**RPL13A, Large ribosomal subunit protein uL13 in Sus scrofa**

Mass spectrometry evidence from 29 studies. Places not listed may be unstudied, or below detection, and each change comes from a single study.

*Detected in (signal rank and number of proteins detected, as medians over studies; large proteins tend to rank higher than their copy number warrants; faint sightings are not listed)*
- pituitary gland: no. 300 of 6400 (1 study)
- pancreas: no. 340 of 6500 (2 studies, 94 to 590)
- jejunum: no. 250 of 3500 (1 study)
- ileum: no. 280 of 3300 (1 study)
- pancreatic ductal organoids: no. 470 of 8300 (1 study)
- cecum: no. 310 of 3500 (1 study)
- liver: no. 420 of 5600 (1 study)
- distal colon: no. 320 of 3200 (1 study)
- stomach fundus: no. 280 of 2400 (1 study)
- peripheral blood mononuclear cells: no. 350 of 2800 (1 study)
- left ventricle: no. 500 of 5000 (1 study)
- IPEC-J2 cells (Sus scrofa with Salmonella enterica): no. 350 of 2100 (1 study)
- left atrium: no. 580 of 5200 (1 study)
- right ventricle: no. 590 of 5000 (1 study)
- right atrium: no. 610 of 5200 (1 study)
- lung: no. 460 of 2800 (2 studies, 37 to 890)
- jejunum (Sus scrofa domesticus with Porcine epidemic diarrhea virus): no. 350 of 1300 (1 study)
- granulosa cells: no. 600 of 3700 (2 studies, 380 to 820)
- articular cartilage: no. 240 of 520 (1 study)
- proximal colon: no. 630 of 3500 (1 study)
- breast: no. 520 of 2200 (1 study)
- jejunum: no. 430 of 1300 (1 study)
- duodenum: no. 700 of 3500 (1 study)
- IPEC-J2 cells: no. 540 of 2000 (1 study)
- anterior pituitary cells: no. 1100 of 6400 (1 study)
- artery: no. 860 of 2100 (1 study)
- airway leukocytes: no. 1000 of 2400 (1 study)
- heart: no. 1000 of 2400 (1 study)
- heart left ventricle: no. 1200 of 3500 (1 study)
- stomach pylorus: no. 1100 of 3000 (1 study)
- caudate nucleus: no. 1500 of 5100 (1 study)
- skeletal muscle: no. 1300 of 3000 (1 study)
- cerebral cortex: no. 1700 of 4600 (1 study)
- kidney: no. 1700 of 3300 (1 study)
- lung upper lobe: no. 1800 of 2900 (1 study)
- lung lower lobe: no. 2100 of 3200 (1 study)
- endometrium: no. 2900 of 5100 (1 study)

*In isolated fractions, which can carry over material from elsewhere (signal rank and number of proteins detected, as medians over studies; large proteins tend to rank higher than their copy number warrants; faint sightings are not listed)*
- small intestine, extracellular matrix: no. 100 of 700 (1 study)
- liver, microsomes: no. 330 of 1800 (1 study)
- liver, microsomes: no. 480 of 1600 (1 study)
- gastric parietal cells, stimulation-associated vesicles: no. 690 of 2400 (1 study)